elbB Glyoxalase ElbB in Escherichia coli [P0ABU5]

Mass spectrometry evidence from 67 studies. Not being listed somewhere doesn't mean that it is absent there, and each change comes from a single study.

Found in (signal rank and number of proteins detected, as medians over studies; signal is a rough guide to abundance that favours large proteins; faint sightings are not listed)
• biofilm — no. 410 of 2100 (2 studies, 230 to 590)
• cultured cells (Escherichia coli with Escherichia phage hildybeyeler) — no. 450 of 2400 (1 study)
• cultured cells (Escherichia coli with Eggerthella lenta) — no. 340 of 1300 (1 study)
• cultured cells — no. 470 of 1700 (58 studies, middle half 340 to 620)
• cultured cells (Escherichia coli with Piromyces finnis) — no. 480 of 1600 (1 study)
• adhered cells — no. 480 of 1000 (1 study)
• cultured cells (Escherichia coli with Escherichia virus T7) — no. 990 of 2700 (1 study)

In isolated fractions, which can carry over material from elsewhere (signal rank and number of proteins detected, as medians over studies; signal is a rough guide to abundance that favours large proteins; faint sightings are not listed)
• cultured cells, soluble fraction — no. 390 of 2100 (1 study)
• cultured cells, 20S particles — no. 310 of 1100 (1 study)
• cultured cells, insoluble fraction — no. 420 of 2000 (2 studies, 410 to 440)

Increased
• exponential phase vs lag phase, in Escherichia coli K-12 DH5α cells grown in M9LB medium: 1.3× (n=3)
• exponential phase vs lag phase, in OOPS interphase (protein-RNA adducts) from UV-cross-linked Escherichia coli K-12 DH5α cells grown in M9LB medium: 1.5× (n=3)
• hfq deletion vs wild type, in Escherichia coli K-12 MG1655 cells grown in Gutnick minimal medium and nitrogen-starved for 24 h: 1.5× (n=3)
• evolved K4Me2 vs K4e parental strain, during mevalonate production, in engineered formatotrophic Escherichia coli K4 strains carrying the mevalonate pathway plasmid: 1.6× (n=4)
• K4M* strain vs K4e parental strain, in engineered formatotrophic Escherichia coli K4 strains: 1.9× (n=3)
• evolved K4Me1 vs K4e parental strain, in engineered formatotrophic Escherichia coli K4 strains: 1.9× (n=3)
• evolved K4Me2 vs K4e parental strain, in engineered formatotrophic Escherichia coli K4 strains: 2.6× (n=3)
• EPEC-1 TirAA infection (2 h) vs uninfected, in human SNU-C5 colorectal cancer cells: 49× (n=2)

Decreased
• TMN-selected variant TMN_2 vs parental strain, both water controls, in biofilms of Escherichia coli variant TMN_2 derived from strain Ec1655 vs biofilms of Escherichia coli strain Ec1655: 2.9× (n=4)
• periplasmic hGH production (DsbA signal peptide) vs empty vector, in Escherichia coli W3110 Δrha cells carrying a rhamnose-inducible expression vector, grown in LB: 1.9× (n=3)
• 90 min outgrowth vs stationary phase (0 min), in Escherichia coli K-12 cells growing in LB: 7.8× (n=2)
• mnmA deletion vs wild type, in Escherichia coli BW25113 cells grown anaerobically in LB with nitrate: 1.7× (n=3)